# Macaca mulatta LOC106994543 (SERPIN domain-containing protein)

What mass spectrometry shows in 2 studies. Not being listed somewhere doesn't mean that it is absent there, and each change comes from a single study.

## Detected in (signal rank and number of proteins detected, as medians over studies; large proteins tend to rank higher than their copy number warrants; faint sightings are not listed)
* ovary — no. 940 of 4400 (1 study)
* facial skin — no. 2100 of 3400 (1 study)
* thymus — no. 3500 of 6800 (1 study)

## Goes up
* gestation day 110 vs day 85, in albumin-depleted amniotic fluid from pregnant rhesus macaques: 3.2-fold (n=7)
* gestation day 135 vs day 85, in albumin-depleted amniotic fluid from pregnant rhesus macaques: 1.6-fold (n=7)

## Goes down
* gestation day 135 vs day 110, in albumin-depleted amniotic fluid from pregnant rhesus macaques: 2.1-fold (n=7)